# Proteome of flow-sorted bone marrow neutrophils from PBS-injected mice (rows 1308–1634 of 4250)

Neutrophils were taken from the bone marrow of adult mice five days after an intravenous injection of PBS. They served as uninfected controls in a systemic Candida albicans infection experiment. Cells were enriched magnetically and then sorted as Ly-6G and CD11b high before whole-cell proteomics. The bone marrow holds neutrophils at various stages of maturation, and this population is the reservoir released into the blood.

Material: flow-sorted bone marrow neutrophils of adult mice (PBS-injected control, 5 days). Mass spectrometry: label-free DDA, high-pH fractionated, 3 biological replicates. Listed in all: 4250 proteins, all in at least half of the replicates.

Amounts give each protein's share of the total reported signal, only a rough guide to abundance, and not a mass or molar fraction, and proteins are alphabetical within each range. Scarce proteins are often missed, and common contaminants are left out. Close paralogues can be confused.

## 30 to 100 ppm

| Gene | Description |
| --- | --- |
| Aacs | Acetoacetyl-CoA synthetase |
| Abcd1 | ATP-binding cassette sub-family D member 1 |
| Abcd3 | ATP-binding cassette sub-family D member 3 |
| Abcf1 | ATP-binding cassette sub-family F member 1 |
| Acaca | Acetyl-CoA carboxylase 1 |
| Acad9 | Complex I assembly factor ACAD9, mitochondrial |
| Acads | Short-chain specific acyl-CoA dehydrogenase, mitochondrial |
| Acadvl | Very long-chain specific acyl-CoA dehydrogenase, mitochondrial |
| Acat1 | Acetyl-CoA acetyltransferase, mitochondrial |
| Acbd3 | Golgi resident protein GCP60 |
| Acox3 | Peroxisomal acyl-coenzyme A oxidase 3 |
| Acsl5 | Long-chain-fatty-acid--CoA ligase 5 |
| Actl6a | Actin-like protein 6A |
| Adk | Adenosine kinase |
| Afg2a | ATPase family gene 2 protein homolog A |
| Agfg1 | Arf-GAP domain and FG repeat-containing protein 1 |
| Amdhd2 | N-acetylglucosamine-6-phosphate deacetylase |
| App | Amyloid-beta precursor protein |
| Aqr | RNA helicase aquarius |
| Arhgap15 | Rho GTPase-activating protein 15 |
| Arhgap27 | Rho GTPase-activating protein 27 |
| Asah1 | Acid ceramidase |
| Asap1 | Arf-GAP with SH3 domain, ANK repeat and PH domain-containing protein 1 |
| Atp11c | Phospholipid-transporting ATPase 11C |
| Atp13a1 | Endoplasmic reticulum transmembrane helix translocase |
| Atp5po | ATP synthase peripheral stalk subunit OSCP, mitochondrial |
| Atp6v0a1 | V-type proton ATPase 116 kDa subunit a 1 |
| Atp8a1 | Phospholipid-transporting ATPase IA |
| Atrx | Transcriptional regulator ATRX |
| Bag6 | Large proline-rich protein BAG6 |
| Baz1a | Bromodomain adjacent to zinc finger domain protein 1A |
| Bcat2 | Branched-chain-amino-acid aminotransferase, mitochondrial |
| Birc6 | Dual E2 ubiquitin-conjugating enzyme/E3 ubiquitin-protein ligase BIRC6 |
| Bsg | Basigin |
| Camk2g | Calcium/calmodulin-dependent protein kinase type II subunit gamma |
| Cbfb | Core-binding factor subunit beta |
| Ccdc47 | PAT complex subunit CCDC47 |
| Cd101 | Immunoglobulin superfamily member 2 |
| Cd300lf | CMRF35-like molecule 1 |
| Cd84 | SLAM family member 5 |
| Cdk11b | Cyclin-dependent kinase 11B |
| Celf2 | CUGBP Elav-like family member 2 |
| Cemip2 | Cell surface hyaluronidase |
| Cert1 | Ceramide transfer protein |
| Cfp | Properdin |
| Chordc1 | Cysteine and histidine-rich domain-containing protein 1 |
| Clasp1 | CLIP-associating protein 1 |
| Cmas | N-acylneuraminate cytidylyltransferase |
| Cmtm7 | CKLF-like MARVEL transmembrane domain-containing protein 7 |
| Cops4 | COP9 signalosome complex subunit 4 |
| Copz1 | Coatomer subunit zeta-1 |
| Crkl | Crk-like protein |
| Crlf3 | Cytokine receptor-like factor 3 |
| Ctps1 | CTP synthase 1 |
| Ctps2 | CTP synthase 2 |
| Ctsh | Pro-cathepsin H |
| Cul1 | Cullin-1 |
| Cyfip1 | Cytoplasmic FMR1-interacting protein 1 |
| Cyld | Ubiquitin carboxyl-terminal hydrolase CYLD |
| Cyth4 | Cytohesin-4 |
| Ddx21 | Nucleolar RNA helicase 2 |
| Dgkz | Diacylglycerol kinase zeta |
| Dhx38 | Pre-mRNA-splicing factor ATP-dependent RNA helicase PRP16 |
| Dis3 | Exosome complex exonuclease RRP44 |
| Dkc1 | H/ACA ribonucleoprotein complex subunit DKC1 |
| Dlat | Dihydrolipoyllysine-residue acetyltransferase component of pyruvate dehydrogenase complex, mitochondrial |
| Dlst | Dihydrolipoyllysine-residue succinyltransferase component of 2-oxoglutarate dehydrogenase complex, mitochondrial |
| Dnaja1 | DnaJ homolog subfamily A member 1 |
| Dnajc7 | DnaJ homolog subfamily C member 7 |
| Dnpep | Aspartyl aminopeptidase |
| Dpp9 | Dipeptidyl peptidase 9 |
| Drg1 | Developmentally-regulated GTP-binding protein 1 |
| Dync1i2 | Cytoplasmic dynein 1 intermediate chain 2 |
| Ech1 | Delta(3,5)-Delta(2,4)-dienoyl-CoA isomerase, mitochondrial |
| Eea1 | Early endosome antigen 1 |
| Eef1b | Elongation factor 1-beta |
| Eif2a | Eukaryotic translation initiation factor 2A |
| Eif4g3 | Eukaryotic translation initiation factor 4 gamma 3 |
| Emd | Emerin |
| Eml3 | Echinoderm microtubule-associated protein-like 3 |
| Eps15l1 | Epidermal growth factor receptor substrate 15-like 1 |
| Erlin2 | Erlin-2 |
| Erp29 | Endoplasmic reticulum resident protein 29 |
| Ewsr1 | RNA-binding protein EWS |
| Exoc4 | Exocyst complex component 4 |
| Exoc5 | Exocyst complex component 5 |
| Far1 | Fatty acyl-CoA reductase 1 |
| Fhip2a | FHF complex subunit HOOK interacting protein 2A |
| Flnc | Filamin-C |
| Fmnl2 | Formin-like protein 2 |
| Fmr1 | Fragile X messenger ribonucleoprotein 1 |
| Fndc3a | Fibronectin type-III domain-containing protein 3A |
| Fry | Protein furry homolog |
| Fubp1 | Far upstream element-binding protein 1 |
| Fxr1 | RNA-binding protein FXR1 |
| Gabarapl2 | Gamma-aminobutyric acid receptor-associated protein-like 2 |
| Gabpa | GA-binding protein alpha chain |
| Galk1 | Galactokinase |
| Gatm | Glycine amidinotransferase, mitochondrial |
| Gbf1 | Golgi-specific brefeldin A-resistance guanine nucleotide exchange factor 1 |
| Gcc2 | GRIP and coiled-coil domain-containing protein 2 |
| Gclm | Glutamate--cysteine ligase regulatory subunit |
| Gfus | GDP-L-fucose synthase |
| Gnas | Guanine nucleotide-binding protein G(s) subunit alpha isoforms short |
| Gnpda1 | Glucosamine-6-phosphate deaminase 1 |
| Gpr84 | G-protein coupled receptor 84 |
| Gstp1/Gstp2 | Glutathione S-transferase P 1 |
| H2ax | Histone H2AX |
| H6pd | GDH/6PGL endoplasmic bifunctional protein |
| Hacd2 | Very-long-chain (3R)-3-hydroxyacyl-CoA dehydratase 2 |
| Hbb-b1/Hbb-b2 | Hemoglobin subunit beta-1 |
| Herc4 | Probable E3 ubiquitin-protein ligase HERC4 |
| Hibch | 3-hydroxyisobutyryl-CoA hydrolase, mitochondrial |
| Hint1 | Adenosine 5'-monophosphoramidase HINT1 |
| Hm13 | Signal peptide peptidase |
| Hmga1 | High mobility group protein HMG-I/HMG-Y |
| Hmgb3 | High mobility group protein B3 |
| Hnrnpdl | Heterogeneous nuclear ribonucleoprotein D-like |
| Hpf1 | Histone PARylation factor 1 |
| Htra2 | Serine protease HTRA2, mitochondrial |
| Huwe1 | E3 ubiquitin-protein ligase HUWE1 |
| Idh3a | Isocitrate dehydrogenase [NAD] subunit alpha, mitochondrial |
| Ifitm2 | Interferon-induced transmembrane protein 2 |
| Igf2r | Cation-independent mannose-6-phosphate receptor |
| Igsf6 | Immunoglobulin superfamily member 6 |
| Ilf2 | Interleukin enhancer-binding factor 2 |
| Inpp1 | Inositol polyphosphate 1-phosphatase |
| Inpp4a | Inositol polyphosphate-4-phosphatase type I A |
| Inpp5b | Type II inositol 1,4,5-trisphosphate 5-phosphatase |
| Ipcef1 | Interactor protein for cytohesin exchange factors 1 |
| Irak3 | Interleukin-1 receptor-associated kinase 3 |
| Isoc1 | Isochorismatase domain-containing protein 1 |
| Ist1 | IST1 homolog |
| Itpa | Inosine triphosphate pyrophosphatase |
| Itpr2 | Inositol 1,4,5-trisphosphate-gated calcium channel ITPR2 |
| Itprip | Inositol 1,4,5-trisphosphate receptor-interacting protein |
| Kbtbd7 | Kelch repeat and BTB (POZ) domain containing 7 |
| Khdrbs1 | KH domain-containing, RNA-binding, signal transduction-associated protein 1 |
| Kif3b | Kinesin-like protein KIF3B |
| Larp1 | La-related protein 1 |
| Lipe | Hormone-sensitive lipase |
| Lman1 | Protein ERGIC-53 |
| Lonp1 | Lon protease homolog, mitochondrial |
| Lsm8 | U6 snRNA-associated Sm-like protein LSm8 |
| Luc7l3 | Luc7-like protein 3 |
| Ly75 | Lymphocyte antigen 75 |
| Mad2l1 | Mitotic spindle assembly checkpoint protein MAD2A |
| Magt1 | Dolichyl-diphosphooligosaccharide--protein glycosyltransferase subunit MAGT1 |
| Man2b2 | Epididymis-specific alpha-mannosidase |
| Map4k2 | Mitogen-activated protein kinase kinase kinase kinase 2 |
| Mapre2 | Microtubule-associated protein RP/EB family member 2 |
| Mat2b | Methionine adenosyltransferase 2 subunit beta |
| Mbd2 | Methyl-CpG-binding domain protein 2 |
| Metap2 | Methionine aminopeptidase 2 |
| Mettl9 | Protein-L-histidine N-pros-methyltransferase |
| Mocos | Molybdenum cofactor sulfurase |
| Mov10 | Putative helicase MOV-10 |
| Mpp1 | 55 kDa erythrocyte membrane protein |
| Mpst | 3-mercaptopyruvate sulfurtransferase |
| Ms4a3 | Membrane-spanning 4-domains subfamily A member 3 |
| Mtmr6 | Phosphatidylinositol-3,5-bisphosphate 3-phosphatase MTMR6 |
| Myg1 | MYG1 exonuclease |
| Myo1c | Unconventional myosin-Ic |
| Nadk | NAD kinase |
| Naip2 | Baculoviral IAP repeat-containing protein 1b |
| Naxd | ATP-dependent (S)-NAD(P)H-hydrate dehydratase |
| Ncbp1 | Nuclear cap-binding protein subunit 1 |
| Ncln | BOS complex subunit NCLN |
| Ndufs1 | NADH-ubiquinone oxidoreductase 75 kDa subunit, mitochondrial |
| Necap2 | Adaptin ear-binding coat-associated protein 2 |
| Nedd4 | E3 ubiquitin-protein ligase NEDD4 |
| Nfam1 | NFAT activation molecule 1 |
| Nfkb1 | Nuclear factor NF-kappa-B p105 subunit |
| Nhlrc2 | NHL repeat-containing protein 2 |
| Nlrx1 | NLR family member X1 |
| Nmral1 | NmrA-like family domain-containing protein 1 |
| Nploc4 | Nuclear protein localization protein 4 homolog |
| Nrbp1 | Nuclear receptor-binding protein |
| Nt5c2 | Cytosolic purine 5'-nucleotidase |
| Nt5dc1 | 5'-nucleotidase domain-containing protein 1 |
| Nub1 | NEDD8 ultimate buster 1 |
| Nudt21 | Cleavage and polyadenylation specificity factor subunit 5 |
| Nudt4 | Diphosphoinositol polyphosphate phosphohydrolase 2 |
| Numb | Protein numb homolog |
| Nup107 | Nuclear pore complex protein Nup107 |
| Nup133 | Nuclear pore complex protein Nup133 |
| Nup214 | Nuclear pore complex protein Nup214 |
| Nxf1 | Nuclear RNA export factor 1 |
| Olfml2b | Olfactomedin-like protein 2B |
| Opa1 | Dynamin-like GTPase OPA1, mitochondrial |
| Osbpl8 | Oxysterol-binding protein-related protein 8 |
| Osbpl9 | Oxysterol-binding protein-related protein 9 |
| Oxr1 | Oxidation resistance protein 1 |
| Oxsr1 | Serine/threonine-protein kinase OSR1 |
| Pabpn1 | Polyadenylate-binding protein 2 |
| Pbrm1 | Protein polybromo-1 |
| Pdap1 | 28 kDa heat- and acid-stable phosphoprotein |
| Pdha1 | Pyruvate dehydrogenase E1 component subunit alpha, somatic form, mitochondrial |
| Pdhb | Pyruvate dehydrogenase E1 component subunit beta, mitochondrial |
| Pdlim5 | PDZ and LIM domain protein 5 |
| Pdzd8 | PDZ domain-containing protein 8 |
| Pfkfb3 | 6-phosphofructo-2-kinase/fructose-2,6-biphosphatase 3 |
| Pi4ka | Phosphatidylinositol 4-kinase alpha |
| Pigs | GPI-anchor transamidase component PIGS |
| Pik3cb | Phosphatidylinositol 4,5-bisphosphate 3-kinase catalytic subunit beta isoform |
| Pip4k2b | Phosphatidylinositol 5-phosphate 4-kinase type-2 beta |
| Plau | Urokinase-type plasminogen activator |
| Plaur | Urokinase plasminogen activator surface receptor |
| Plxnc1 | Plexin-C1 |
| Pmm2 | Phosphomannomutase 2 |
| Poldip3 | Polymerase delta-interacting protein 3 |
| Ppm1b | Protein phosphatase 1B |
| Ppm1g | Protein phosphatase 1G |
| Ppp1r18 | Phostensin |
| Ppp1r21 | Protein phosphatase 1 regulatory subunit 21 |
| Ppp1r9b | Neurabin-2 |
| Ppp2r5d | Serine/threonine-protein phosphatase 2A 56 kDa regulatory subunit |
| Ppp4c | Serine/threonine-protein phosphatase 4 catalytic subunit |
| Ppp5c | Serine/threonine-protein phosphatase 5 |
| Ppp6c | Serine/threonine-protein phosphatase 6 catalytic subunit |
| Ppwd1 | Peptidylprolyl isomerase domain and WD repeat-containing protein 1 |
| Preb | Guanine nucleotide-exchange factor SEC12 |
| Prkd2 | Serine/threonine-protein kinase D2 |
| Prkrip1 | PRKR-interacting protein 1 |
| Prpsap2 | Phosphoribosyl pyrophosphate synthase-associated protein 2 |
| Prrc2c | Protein PRRC2C |
| Psd4 | PH and SEC7 domain-containing protein 4 |
| Psip1 | PC4 and SFRS1-interacting protein |
| Psmb10 | Proteasome subunit beta type-10 |
| Psmd7 | 26S proteasome non-ATPase regulatory subunit 7 |
| Psme3 | Proteasome activator complex subunit 3 |
| Ptpn12 | Tyrosine-protein phosphatase non-receptor type 12 |
| Pwp1 | Periodic tryptophan protein 1 homolog |
| Pygb | Glycogen phosphorylase, brain form |
| Rab18 | Ras-related protein Rab-18 |
| Rab35 | Ras-related protein Rab-35 |
| Rab3a | Ras-related protein Rab-3A |
| Ralgapa1 | Ral GTPase-activating protein subunit alpha-1 |
| Ranbp1 | Ran-specific GTPase-activating protein |
| Ranbp3 | Ran-binding protein 3 |
| Rangap1 | Ran GTPase-activating protein 1 |
| Rasa3 | Ras GTPase-activating protein 3 |
| Raver1 | Ribonucleoprotein PTB-binding 1 |
| Rbbp7 | Histone-binding protein RBBP7 |
| Rcsd1 | CapZ-interacting protein |
| Reep5 | Receptor expression-enhancing protein 5 |
| Rfc3 | Replication factor C subunit 3 |
| Rfc5 | Replication factor C subunit 5 |
| Rgs18 | Regulator of G-protein signaling 18 |
| Ripk1 | Receptor-interacting serine/threonine-protein kinase 1 |
| Rnasel | 2-5A-dependent ribonuclease |
| Rnf20 | E3 ubiquitin-protein ligase BRE1A |
| Rp2 | Protein XRP2 |
| Rpl30 | Large ribosomal subunit protein eL30 |
| Rpl32 | Large ribosomal subunit protein eL32 |
| Rprd1b | Regulation of nuclear pre-mRNA domain-containing protein 1B |
| Rps10 | Small ribosomal subunit protein eS10 |
| Rps12 | Small ribosomal subunit protein eS12 |
| Rps15 | Small ribosomal subunit protein uS19 |
| Sart1 | U4/U6.U5 tri-snRNP-associated protein 1 |
| Sbds | Ribosome maturation protein SBDS |
| Scfd1 | Sec1 family domain-containing protein 1 |
| Sec11a | Signal peptidase complex catalytic subunit SEC11A |
| Sec13 | Protein SEC13 homolog |
| Sec23ip | SEC23-interacting protein |
| Septin6 | Septin-6 |
| Serpina1c/Serpina1a | Alpha-1-antitrypsin 1-3 |
| Sf1 | Splicing factor 1 |
| Sf3a3 | Splicing factor 3A subunit 3 |
| Sh2d3c | SH2 domain-containing protein 3C |
| Sh3glb1 | Endophilin-B1 |
| Shc1 | SHC-transforming protein 1 |
| Smap1 | Stromal membrane-associated protein 1 |
| Smarcd2 | SWI/SNF-related matrix-associated actin-dependent regulator of chromatin subfamily D member 2 |
| Snrpa1 | U2 small nuclear ribonucleoprotein A' |
| Snrpd1 | Small nuclear ribonucleoprotein Sm D1 |
| Snw1 | SNW domain-containing protein 1 |
| Sod1 | Superoxide dismutase [Cu-Zn] |
| Sp100 | Nuclear autoantigen Sp-100 |
| Spi1 | Transcription factor PU.1 |
| Ssr1 | Translocon-associated protein subunit alpha |
| Stt3a | Dolichyl-diphosphooligosaccharide--protein glycosyltransferase subunit STT3A |
| Stx7 | Syntaxin-7 |
| Supt6h | Transcription elongation factor SPT6 |
| Tagln2 | Transgelin-2 |
| Tbc1d1 | TBC1 domain family member 1 |
| Tbc1d10b | TBC1 domain family member 10B |
| Tbcd | Tubulin-specific chaperone D |
| Tes | Testin |
| Thop1 | Thimet oligopeptidase |
| Tiprl | TIP41-like protein |
| Tkfc | Triokinase/FMN cyclase |
| Tmed2 | Transmembrane emp24 domain-containing protein 2 |
| Tmx1 | Thioredoxin-related transmembrane protein 1 |
| Tnpo3 | Transportin-3 |
| Tomm70 | Mitochondrial import receptor subunit TOM70 |
| Tpm1 | Tropomyosin alpha-1 chain |
| Tprg1l | Tumor protein p63-regulated gene 1-like protein |
| Tra2a | Transformer-2 protein homolog alpha |
| Traf3ip3 | TRAF3-interacting JNK-activating modulator |
| Trappc8 | Trafficking protein particle complex 8 |
| Trip12 | E3 ubiquitin-protein ligase TRIP12 |
| Trip13 | Pachytene checkpoint protein 2 homolog |
| Trrap | Transformation/transcription domain-associated protein |
| Tspo | Translocator protein |
| Tuba1a | Tubulin alpha-1A chain |
| Tuba8 | Tubulin alpha-8 chain |
| Txndc17 | Thioredoxin domain-containing protein 17 |
| U2surp | U2 snRNP-associated SURP motif-containing protein |
| Uba6 | Ubiquitin-like modifier-activating enzyme 6 |
| Ubash3a | Ubiquitin-associated and SH3 domain-containing protein A |
| Ube2d3 | Ubiquitin-conjugating enzyme E2 D3 |
| Ube3a | Ubiquitin-protein ligase E3A |
| Usp24 | Ubiquitin carboxyl-terminal hydrolase 24 |
| Usp39 | Ubiquitin carboxyl-terminal hydrolase 39 |
| Usp47 | Ubiquitin carboxyl-terminal hydrolase 47 |
| Utrn | Utrophin |
| Vac14 | Protein VAC14 homolog |
| Vapb | Vesicle-associated membrane protein-associated protein B |
| Vav3 | Guanine nucleotide exchange factor VAV3 |
| Vps13c | Intermembrane lipid transfer protein VPS13C |
| Vps25 | Vacuolar protein-sorting-associated protein 25 |
| Vta1 | Vacuolar protein sorting-associated protein VTA1 homolog |
| Vwa5a | von Willebrand factor A domain-containing protein 5A |
| Xpo7 | Exportin-7 |
| Xrn2 | 5'-3' exoribonuclease 2 |
| Znf207 | BUB3-interacting and GLEBS motif-containing protein ZNF207 |